Ryanodine receptor 1 (RYR1) in Homo sapiens

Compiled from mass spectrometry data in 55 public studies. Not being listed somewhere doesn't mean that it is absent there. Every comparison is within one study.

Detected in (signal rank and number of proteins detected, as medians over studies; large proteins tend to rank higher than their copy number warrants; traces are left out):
• muscle-tendon tissue | #120 of 3000 (1 study)
• skeletal muscle fibers | #140 of 2200 (7 studies, 90 to 510)
• inner annulus fibrosus | #110 of 970 (1 study)
• type 2 skeletal muscle fibers | #160 of 1900 (1 study)
• nucleus pulposus | #150 of 830 (1 study)
• soleus muscle | #350 of 4700 (2 studies, 240 to 460)
• skeletal muscle | #260 of 2100 (17 studies, middle half 87 to 350)
• outer annulus fibrosus | #220 of 1500 (1 study)
• type 1 skeletal muscle fibers | #270 of 1900 (1 study)
• NP/inner annulus fibrosus | #200 of 990 (1 study)
• skeletal muscle interstitial fluid | #260 of 380 (1 study)
• SK-BR-3 cells | #1000 of 3200 (1 study)
• heart | #1100 of 2000 (1 study)
• midbrain organoids | #2100 of 6300 (1 study)
• left atrial appendage | #1200 of 2200 (1 study)
• adrenal gland | #2400 of 6300 (1 study)
• myotubes | #1900 of 3700 (2 studies, 1600 to 2200)
• interventricular septum | #2700 of 5400 (1 study)
• myocardium | #2800 of 6000 (1 study)
• nasal epithelium ALI culture | #2400 of 4300 (1 study)
• oral squamous cell carcinoma | #2500 of 4600 (1 study)
• meninges | #2100 of 3100 (1 study)
• nasal epithelium ALI culture (Homo sapiens with Severe acute respiratory syndrome coronavirus 2) | #2600 of 4300 (1 study)
• brain | #2500 of 3800 (1 study)
• mesenchymal stem cells | #3400 of 6800 (1 study)
• parietal cortex | #2500 of 3700 (1 study)
• frontal cortex | #2500 of 3700 (1 study)
• T-REx-293 cells | #3000 of 5200 (1 study)
• cerebral organoids | #3000 of 5100 (2 studies, 820 to 5300)
• occipital cortex | #2600 of 3800 (1 study)
• occipital artery | #2800 of 4200 (1 study)
• BT-474 cells | #3200 of 4800 (1 study)
• liver | #3500 of 5800 (2 studies, 3000 to 4000)
• head and neck squamous cell carcinoma tumor | #4900 of 9200 (1 study)

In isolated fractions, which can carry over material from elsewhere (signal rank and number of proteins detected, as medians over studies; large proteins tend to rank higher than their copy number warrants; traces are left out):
• skeletal muscle, mitochondria-enriched fraction | #48 of 1100 (1 study)
• MRC-5 cells, membranes | #180 of 870 (1 study)

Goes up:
• H9 human embryonic stem cells differentiating into induced neurons by NGN2 induction | day 1 vs day 0 of neuronal differentiation | 1.3x (n=2)
• H9 human embryonic stem cells differentiating into induced neurons by NGN2 induction | day 2 vs day 0 of neuronal differentiation | 1.5x (n=2)
• H9 human embryonic stem cells differentiating into induced neurons by NGN2 induction | day 4 vs day 0 of neuronal differentiation | 2.1x (n=2)
• H9 human embryonic stem cells differentiating into induced neurons by NGN2 induction | day 6 vs day 0 of neuronal differentiation | 1.8x (n=2); this study has 3 more such comparisons
• human iPSC-derived cardiomyocytes | day 60 vs day 5 of maturation, wild type | 9.8x (n=3)
• human KOLF2.1J iPSCs differentiated into neurons in culture | day 7 of neuronal differentiation vs undifferentiated iPSCs | 5.8x (n=5)
• human KOLF2.1J iPSCs differentiated into neurons in culture | day 10 of neuronal differentiation vs undifferentiated iPSCs | 6.5x (n=5)
• human KOLF2.1J iPSCs differentiated into neurons in culture | day 14 of neuronal differentiation vs undifferentiated iPSCs | 5.6x (n=5)
• human KOLF2.1J iPSCs differentiated into neurons in culture | day 21 of neuronal differentiation vs undifferentiated iPSCs | 4.7x (n=5)
• human KOLF2.1J iPSCs differentiated into neurons in culture | day 28 of neuronal differentiation vs undifferentiated iPSCs | 6.8x (n=5)
• immortalized human KM155C25 skeletal muscle satellite cells | differentiation day 2 (48 h) vs proliferating myoblasts (day -1) | 2.4x (n=3)
• immortalized human KM155C25 skeletal muscle satellite cells | differentiation day 3 (72 h) vs proliferating myoblasts (day -1) | 4.9x (n=3)
• immortalized human KM155C25 skeletal muscle satellite cells | differentiation day 4 (96 h) vs proliferating myoblasts (day -1) | 7x (n=3)
• primary human myotubes differentiated in culture from skeletal muscle myoblasts in serum-free medium | day 10 vs day 1 of differentiation, with IGF1 | 2x (n=4)

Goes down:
• human SEM B-cell acute lymphoblastic leukemia cells carrying an auxin-inducible degron on CTCF | CTCF degradation by IAA (48 h) vs untreated | 1.4x (n=3)

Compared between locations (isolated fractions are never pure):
• Homo sapiens skeletal muscle fibers | fast-twitch vs slow-twitch fibers, before training | 1.7x higher (n=5)
• Homo sapiens | type 2 vs type 1 fibres, before training | 1.6x higher (n=4)